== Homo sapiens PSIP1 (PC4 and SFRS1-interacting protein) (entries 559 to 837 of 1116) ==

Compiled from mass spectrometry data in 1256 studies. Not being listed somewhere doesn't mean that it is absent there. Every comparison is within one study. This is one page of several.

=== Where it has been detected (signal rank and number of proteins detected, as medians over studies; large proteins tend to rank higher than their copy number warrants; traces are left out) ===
* thoracic aorta  #2100 of 6800 (1 study)
* HPAF-II cells  #1600 of 3800 (2 studies, 1400 to 1800)
* sensorimotor cortex  #1500 of 3200 (1 study)
* RCC4 cells  #2100 of 6300 (1 study)
* intrahepatic cholangiocarcinoma cell lines  #1300 of 2700 (1 study)
* Caki-1 cells  #1500 of 3400 (1 study)
* H1688 cells  #1200 of 2200 (1 study)
* aortic endothelial cells  #2100 of 6100 (2 studies, 2000 to 2100)
* 451Lu cells  #1700 of 4000 (1 study)
* OE33 cells  #1800 of 4600 (2 studies, 1600 to 1900)
* thyroid gland  #1700 of 4100 (2 studies, 1300 to 2100)
* coronary artery endothelial cells  #1700 of 3900 (2 studies, 940 to 2400)
* ACHN cells  #1600 of 3400 (1 study)
* H4 cells  #1900 of 5100 (1 study)
* H1944 cells  #1400 of 2700 (1 study)
* podocytes  #1400 of 2700 (2 studies, 1100 to 1700)
* middle temporal gyrus  #1500 of 3200 (1 study)
* lung endothelial cells  #2500 of 8500 (1 study)
* valve interstitial cells  #2300 of 7600 (1 study)
* LN-229 cells  #1400 of 2900 (1 study)
* WM-266-4 cells  #1400 of 2500 (1 study)
* vertebra  #2100 of 5700 (1 study)
* BT40 cells  #1900 of 4600 (1 study)
* AML blasts  #2100 of 5800 (2 studies, 720 to 3500)
* endothelial cells  #1400 of 2700 (2 studies, 700 to 2200)
* H4 neuroglioma cells  #1600 of 3500 (1 study)
* myotubes  #1900 of 4800 (1 study)
* infrarenal aorta  #1400 of 2300 (1 study)
* MO3.13 cells  #1400 of 2400 (2 studies, 710 to 2100)
* Caki-2 cells  #1600 of 3300 (1 study)
* patient-derived tumoroids  #2300 of 6600 (1 study)
* Panc-1 cells  #2300 of 6600 (5 studies, 1600 to 2900)
* SU-DIPGXIII cells  #1400 of 2600 (1 study)
* adipose-derived stem cells  #1600 of 3100 (1 study)
* dental pulp stem cells  #1900 of 4400 (1 study)
* MKN cells  #1300 of 2200 (1 study)
* HEK293A cells  #1900 of 4400 (1 study)
* AGS cells  #2100 of 5300 (3 studies, 1900 to 2300)
* lung tumor  #2000 of 4700 (5 studies, 1500 to 2300)
* QBI-293 cells  #2400 of 7000 (1 study)
* colorectal tumor  #2000 of 5100 (4 studies, 1800 to 3700)
* bone marrow mesenchymal stromal cells  #2000 of 4800 (2 studies, 1800 to 2200)
* 786-O cells  #1300 of 2200 (1 study)
* THP-1 cells (Homo sapiens with Mycobacterium marinum)  #1600 of 3100 (1 study)
* urothelial cells  #2500 of 7500 (1 study)
* cytotrophoblast progenitor cells  #1600 of 2900 (1 study)
* ascending colon  #1400 of 2300 (1 study)
* femoral artery  #1700 of 3600 (1 study)
* LPS141 cells  #2600 of 8200 (1 study)
* vertebra bone marrow  #2100 of 5400 (1 study)
* melanoma tumor  #1500 of 2700 (1 study)
* blood neutrophils  #1800 of 4000 (7 studies, 1700 to 2800)
* LX-2 cells  #2500 of 7300 (2 studies, 1800 to 3300)
* BT-474 cells  #2200 of 5600 (3 studies, 1200 to 2600)
* Huh-7 Lunet cells  #1500 of 2700 (1 study)
* VL-17A cells  #2300 of 6100 (1 study)
* ileum  #1800 of 3500 (1 study)
* Hs 766T cells  #1500 of 2700 (1 study)
* blastocyst  #2300 of 5800 (1 study)
* liver endothelial cells  #2700 of 8400 (1 study)
* colon submucosa/wall  #1600 of 3000 (1 study)
* urinary bladder  #2000 of 4600 (1 study)
* urothelial cells (Homo sapiens with BK polyomavirus)  #2600 of 7500 (1 study)
* skin  #1800 of 3700 (7 studies, 1100 to 2800)
* medulla oblongata  #1600 of 2900 (1 study)
* PANC-1 and stellate cell co-culture  #1400 of 2200 (1 study)
* epidermis  #1500 of 2600 (1 study)
* QH cells  #1800 of 3500 (1 study)
* HGEK-16 gingival keratinocytes (Homo sapiens with Aggregatibacter aphrophilus)  #1700 of 3300 (1 study)
* coronary artery smooth muscle cells  #1800 of 3600 (2 studies, 1700 to 2000)
* HGEK-16 gingival keratinocytes  #1700 of 3100 (1 study)
* urothelial tumor cells  #1800 of 3700 (1 study)
* breast tumor  #2000 of 4400 (6 studies, 830 to 2600)
* H1975 cells  #1700 of 3000 (1 study)
* CA1 region of hippocampus  #2200 of 5300 (1 study)
* occipital cortex  #1900 of 3800 (1 study)
* UPMD2 cells  #1700 of 3200 (1 study)
* HMEC-1 cells  #1800 of 3300 (1 study)
* cancer-associated fibroblasts  #2500 of 6700 (2 studies, 1500 to 3500)
* colon  #2000 of 4400 (5 studies, 1300 to 2900)
* EBC-1 cells  #2600 of 7100 (1 study)
* T47D cells  #1700 of 3100 (5 studies, 1500 to 2600)
* 92-1 cells  #1700 of 2900 (1 study)
* SGBS preadipocytes  #1600 of 2600 (1 study)
* HepaRG cells  #1500 of 2200 (1 study)
* HGEK-16 gingival keratinocytes (Homo sapiens with Aggregatibacter aphrophilus with Aggregatibacter actinomycetemcomitans)  #1800 of 3300 (1 study)
* NCH82 cells  #1600 of 2600 (1 study)
* BxPC-3 cells  #1800 of 3300 (3 studies, 1200 to 1900)
* temporal lobe  #2000 of 3800 (1 study)
* prostate tumor orthograft (Homo sapiens with Mus musculus)  #1700 of 3000 (1 study)
* heart left ventricle  #2600 of 6800 (2 studies, 2100 to 3200)
* endometrium  #2000 of 4000 (1 study)
* monocytes  #1700 of 2900 (4 studies, 1300 to 2000)
* colon goblet cells  #2600 of 6800 (1 study)
* cardiac endothelial cells  #2900 of 8400 (1 study)
* cholangiocytes  #2800 of 7500 (1 study)
* exocrine pancreas  #2400 of 5800 (2 studies, 2100 to 2800)
* H1792 cells  #1700 of 2900 (1 study)
* giant cell tumor of bone cells  #2700 of 7000 (1 study)
* MFM223 and MDA-MB-231 cells  #2700 of 6900 (1 study)
* brown adipocytes  #1800 of 3100 (1 study)
* skeletal muscle  #1700 of 2800 (2 studies, 900 to 2600)
* esophagus  #2500 of 5900 (2 studies, 2400 to 2600)
* HGEK-16 gingival keratinocytes (Homo sapiens with Aggregatibacter actinomycetemcomitans)  #1900 of 3300 (1 study)
* pancreatic tumor epithelium  #1900 of 3200 (1 study)
* right atrium  #2400 of 5200 (2 studies, 2200 to 2700)
* bone marrow mesenchymal progenitor cells  #2000 of 3500 (1 study)
* blood outgrowth endothelial cells  #3200 of 8300 (1 study)
* iPSC-derived microglia  #2800 of 6700 (2 studies, 2400 to 3300)
* adrenal gland  #2900 of 6900 (2 studies, 1300 to 4500)
* SQ20B cells  #2000 of 3200 (1 study)
* trophoblast stem cells  #2300 of 4400 (1 study)
* kidney cortex  #2800 of 6200 (1 study)
* ECRF24 cells  #2000 of 3300 (1 study)
* DU145 cells  #2800 of 6200 (2 studies, 2100 to 3400)
* brainstem  #2200 of 4000 (1 study)
* microglia  #3000 of 7200 (1 study)
* 2-cell embryo  #2800 of 6100 (1 study)
* Purkinje cells  #2100 of 3400 (1 study)
* brain microvascular endothelial cells  #2500 of 4900 (5 studies, 2000 to 3100)
* jejunal enteroids  #2900 of 6700 (1 study)
* pancreatic stroma  #2600 of 5300 (1 study)
* temporal cortex  #2500 of 4800 (2 studies, 2400 to 2600)
* monocytes (Homo sapiens with Zika virus)  #2000 of 2800 (1 study)
* gingival fibroblasts (Homo sapiens with Human alphaherpesvirus 1)  #2600 of 5200 (1 study)
* olfactory mucosa  #2100 of 3300 (1 study)
* pancreas  #2700 of 5400 (4 studies, 860 to 3100)
* placenta barrier model  #3100 of 7000 (1 study)
* iPSC-derived macrophages  #3200 of 7200 (2 studies, 3000 to 3300)
* skull  #2700 of 5100 (1 study)
* colon mucosa  #2500 of 4600 (2 studies, 2300 to 2800)
* urothelial tumoroids  #2300 of 3800 (1 study)
* hepatic stellate cells  #3000 of 6400 (1 study)
* substantia nigra  #2700 of 5000 (2 studies, 2600 to 2800)
* intestinal epithelial cell monolayers  #2800 of 5500 (1 study)
* monocyte-derived macrophages  #2900 of 5700 (4 studies, 1200 to 3900)
* left atrium  #2800 of 5300 (1 study)
* liver  #2700 of 4900 (9 studies, middle half 1900 to 3200)
* kidney  #2600 of 4500 (3 studies, 1100 to 3200)
* low-density neutrophils  #2200 of 3200 (1 study)
* liver metastasis  #3300 of 7000 (1 study)
* Tig120 fibroblasts  #2300 of 3500 (1 study)
* MUTZ-3 cells  #2600 of 4200 (1 study)
* hepatocytes  #2900 of 5100 (3 studies, 2300 to 3400)
* myocardium  #3100 of 6000 (1 study)
* mature monocyte-derived dendritic cells (Homo sapiens with human herpesvirus 1)  #2500 of 3800 (1 study)
* mature monocyte-derived dendritic cells (Homo sapiens with human herpesvirus 2)  #2500 of 3800 (1 study)
* lung microvascular endothelial cells  #2800 of 4600 (1 study)
* monocyte-derived mature dendritic cells (Homo sapiens with Human alphaherpesvirus 2)  #2600 of 3900 (1 study)
* skin organoid epidermis  #3400 of 7100 (1 study)
* intracellular in epithelial cells (Pseudomonas aeruginosa with Homo sapiens)  #2700 of 4200 (1 study)
* cardiac organoids  #3000 of 5200 (2 studies, 1800 to 4200)
* germinal vesicle oocytes  #3200 of 6000 (1 study)
* interventricular septum  #3100 of 5400 (1 study)
* left ventricle  #3000 of 5000 (1 study)
* monocyte-derived mature dendritic cells  #2600 of 3900 (1 study)
* HCC1937 cells  #2700 of 4100 (1 study)
* jejunal enterocytes  #3400 of 6200 (1 study)
* jejunal mucosa  #3500 of 6400 (1 study)
* MDA-MB-415 cells  #2800 of 4000 (1 study)
* kidney tubules  #3200 of 5000 (1 study)
* carotid atherosclerotic plaque  #3000 of 4400 (1 study)
* KM12C cells  #3800 of 6800 (1 study)
* mesangial cells  #4000 of 6800 (1 study)
* HCCLM3 cells  #3900 of 5800 (1 study)
* liver spheroids  #4000 of 5900 (1 study)
* intestinal organoid monolayers (Homo sapiens with microbial community)  #4100 of 6300 (1 study)
* COR-L24 cells  #4800 of 8500 (1 study)

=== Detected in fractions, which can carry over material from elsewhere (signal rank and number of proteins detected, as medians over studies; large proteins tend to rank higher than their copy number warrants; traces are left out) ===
* H9 embryonic stem cells, acid extractome  #4 of 110 (1 study)
* HAP1 cells, nucleus  #54 of 2400 (1 study)
* REH cells, nucleus  #50 of 1400 (1 study)
* RPE1 cells, chromatin  #110 of 4600 (1 study)
* BEAS-2B cells, nucleus  #97 of 3600 (1 study)
* Jurkat cells, nucleus  #81 of 1900 (1 study)
* Huh7 cells, nucleus  #130 of 4200 (1 study)
* HEK293 cells, nucleus  #85 of 1200 (1 study)
* HEK293 cells, nucleoplasm  #160 of 3700 (2 studies, 140 to 170)
* HEK293 cells, chromatin  #200 of 4500 (1 study)
* SU-DHL-5 cells, chromatin  #190 of 3400 (1 study)
* fetal cortex cerebroids, cellular CHAPS-soluble fraction  #180 of 2700 (1 study)
* naive pluripotent stem cells, chromatin  #260 of 5600 (1 study)
* U-87 MG cells, histones  #62 of 320 (1 study)
* KBM-7 cells, chromatin  #210 of 3200 (1 study)
* RPE1 cells, DNA-protein cross-links  #180 of 2200 (1 study)
* coronary artery endothelial cells, nucleus  #150 of 1200 (1 study)
* HEK293 cells, Sarkosyl-soluble fraction  #270 of 3300 (1 study)
* kidney organoids, extracellular matrix  #280 of 3500 (1 study)
* HL-60 cells, nucleus  #210 of 1900 (1 study)
* HCT116 cells, nucleoli  #160 of 970 (1 study)
* glioblastoma cells, mitochondria-associated membranes  #440 of 7500 (1 study)
* BLaER1 cells, chromatin  #380 of 4800 (1 study)
* HEK293F cells, nucleus  #420 of 5100 (1 study)
* HEK293T cells, REEP5-positive ER membrane vesicles  #370 of 3700 (1 study)
* fibroblasts, nucleus  #500 of 6600 (1 study)
* fibroblasts, nucleus (Homo sapiens with Murine respirovirus)  #510 of 6600 (1 study)
* pancreatic cancer cell lines, nucleus  #360 of 2800 (1 study)
* kidney organoids, cellular fraction  #440 of 4100 (1 study)
* K562 cells, NP-40-soluble fraction  #510 of 5400 (1 study)
* RPE-1 cells, cell-derived extracellular matrix  #240 of 1200 (1 study)
* NCI-H2081 cells, culture medium  #280 of 1400 (1 study)
* U2OS cells, nucleus  #390 of 2300 (2 studies, 270 to 520)
* iPSC-derived motor neurons, synaptosomes  #470 of 3300 (1 study)
* A549 cells, nucleus  #320 of 1500 (1 study)
* hippocampus, RIPA buffer extract  #620 of 4200 (1 study)
* retina, RIPA buffer extract  #660 of 4600 (1 study)
* HCT116 cells, nucleus  #560 of 3100 (4 studies, 110 to 1300)
* iPSC-derived cortical neurons, insoluble fraction  #570 of 3200 (1 study)
* K562 cells, lysosomes  #620 of 3700 (1 study)
* 16HBE14o- cells, microvesicles  #640 of 3800 (1 study)
* iPSC-derived cardiac fibroblast matrix, decellularized extracellular matrix  #790 of 5700 (1 study)
* MOLM-13 cells, mitochondria  #480 of 2100 (1 study)
* NCCIT cells, membranes  #620 of 3400 (1 study)
* HCT116 cells, membranes  #520 of 2400 (1 study)
* AC16 cells, extracellular vesicles  #490 of 2000 (1 study)
* colorectal cancer cell lines, culture medium  #700 of 4100 (1 study)
* U2OS cells, chromatin  #670 of 3600 (2 studies, 130 to 1200)
* HEK293T cells, microsomes  #900 of 6400 (1 study)
* MDA-MB-231 cells, nucleus  #790 of 4600 (1 study)
* fetal cortex cerebroids, soluble ECM fraction  #630 of 2800 (1 study)
* SH-SY5Y cells, cell surface  #570 of 2300 (1 study)
* MDS-L cells, nucleus  #600 of 2400 (1 study)
* aorta, heparin cation exchange peak  #530 of 1900 (1 study)
* HD-MB03 cells, nucleus  #580 of 2200 (1 study)
* cerebral cortex, microvessels  #970 of 6100 (1 study)
* pancreatic cancer cell lines, culture medium  #840 of 4100 (1 study)
* iPSC-derived astrocytes, culture medium  #760 of 3100 (1 study)
* HEK293 cells, mitochondria  #1200 of 6900 (3 studies, 850 to 1400)
* retina, lysis buffer extract  #990 of 4400 (1 study)
* HEK293 cells, soluble fraction  #980 of 4300 (1 study)
* KG-1a cells, SMA-resistant membranes  #800 of 2700 (1 study)
* pancreatic cancer cell lines, cell surface  #980 of 3600 (1 study)
* HEK293T cells, extracellular vesicles  #1100 of 4200 (1 study)
* IMR-90 cells, soluble fraction  #1500 of 7100 (1 study)
* LS1034 cells, culture medium  #1300 of 5700 (1 study)
* SW480 cells, culture medium  #1300 of 5100 (1 study)
* Jurkat cells, extracellular vesicles  #1100 of 3600 (1 study)
* HEK293F cells, cytoplasm  #1400 of 5700 (1 study)
* hippocampus, lysis buffer extract  #1200 of 4300 (1 study)
* IMR-90 cells, insoluble fraction  #1700 of 7300 (1 study)
* cerebral cortex, synaptoneurosomes  #1500 of 5400 (1 study)

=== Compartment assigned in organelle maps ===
* nucleus  NCI-H727 cells, U2OS cells, HEK293 cells, SGBS preadipocytes, iNeurons
* chromatin  U2OS cells, THP-1 cells, CFBE41o- cells, A549 cells
* nucleus, including speckles  HCC827 cells, MCF7 cells, NCI-H322 cells, U251 cells

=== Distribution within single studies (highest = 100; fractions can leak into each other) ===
* bone cancer cell lines 100, endometrium cancer cell lines 79, urinary tract cancer cells 76, haematopoietic and lymphoid cancer cell lines 72, down to biliary tract cancer cell lines 45
* BT-549 cells 100, HCC70 cells 97, HCC1954 cells 87, HCC1569 cells 74, down to SK-BR-3 cells 46
* SUM149PT cells 100, HCC38 cells 70, CAL-51 cells 51, MDA-MB-157 cells 47, down to HCC1419 cells 21
* BT-549 cells 100, HCC1937 cells 46, HCC2157 cells 41, MDA-MB-468 cells 40, down to SUM185PE cells 22
* BT-549 cells 100, HCC1937 cells 84, HCC1599 cells 74, HCC2157 cells 62, down to SUM185PE cells 36
* Kupffer cells 100, liver sinusoidal endothelial cells 57, hepatocytes 30, hepatic stellate cells 14
* induced pluripotent stem cells 100, embryoid bodies 97, foreskin fibroblasts 25
* induced pluripotent stem cells 100, RKO cells 54, HT-29 cells 34
* embryonic stem cells 100, embryoid bodies 95, foreskin fibroblasts 33
* embryonic stem cells 100, embryoid bodies 57, foreskin fibroblasts 31
* KOPN-8 cells cell surface 100, BEL-1 cells cell surface 72, RS4;11 cells cell surface 63, SUP-B15 cells cell surface 46, down to TOM-1 cells cell surface 19
* HEL92.1.7 cells 100, UT-7 cells 45, NB4 cells 34, SD-1 cells 25, down to HL-60 cells 5
* A375 cells 100, RPMI-7951 cells 60, SH-4 cells 45, G-361 cells 28, down to SK-MEL-3 cells 17
* ALL-SIL cells 100, KARPAS-45 cells 97, CCRF-HSB-2 cells 92, RPMI-8402 cells 90, down to Kasumi-10 cells 35
* BE-13 cells 100, REH cells 93, PEER cells 87, MOLT-4 cells 80, down to Kasumi-10 cells 32
* SU.86.86 cells 100, KYSE-270 cells 78, TT cells 59, COR-L24 cells 6
* embryonic stem cells 100, 2102Ep cells 81, foreskin fibroblasts 21
* HFE cells 100, MKN cells 45, NUGC cells 39
* induced pluripotent stem cells 100, iPSC-derived endothelial cells 4, HUVEC 3
* Jurkat cells 100, CAL-33 cells 57, HEK293T cells 52, SK-N-AS cells 32
* stromal vascular fraction 100, white adipose tissue 40
* PH5CH hepatocytes 100, SNU-182 cells 81, Hep3B cells 75, HLF cells 74, down to HuH-1 cells 13
* Jurkat cells 100, BLM cells 98, SK-MEL-2 cells 56, K562 cells 49, down to LPS141 cells 16
* colorectal cancer cell lines culture medium 100, pancreatic cancer cell lines culture medium 85, cancer-associated fibroblasts culture medium 50, lung cancer cell lines culture medium 49
* Panc 10.05 cells 100, MIA PaCa-2 cells 96, HPAC cells 49, SW1990 cells 31, down to AsPC-1 cells 24
* PH5CM-LTb1 cells 100, PH5CH-LTm cells 87, PH5CH cells 76, SNU-182 cells 62, down to HuH-1 cells 10
* A2780 cells 100, ES-2 cells 59, IGROV1 cells 52, NIH:OVCAR-3 cells 50, down to JHOC-5 cells 15
* fractions of neural stem cells: nucleus 100, whole 4, cytosol 2
* BT-549 cells 100, MCF10A cells 42, MDA-MB-231 cells 25
* fractions of HEK293T cells: REEP5-positive ER membrane vesicles 100, microsomes 34, whole 28

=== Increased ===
* primary human brain astrocytes cultured from healthy cortical tissue; SARS-CoV-2 infection vs mock: 1.6× (n=3)
* primary human brain astrocytes cultured from healthy cortical tissue; HIV-1 and SARS-CoV-2 co-infection vs mock: 2.1× (n=3)
* human BT-549 breast cancer cells vs human MCF-10A breast epithelial cells; BT-549 triple-negative breast cancer cells vs non-tumorigenic MCF-10A cells: 2.4× (n=9)
* human C3A hepatocellular carcinoma cells; 3D culture vs 2D culture: 1.6× (n=3)
* cultured human cells (FamC set); Torin vs DMSO: 1.4× (n=4)
* human HEK293 cells; MRPS27 knockout vs wild type: 1.6× (n=4)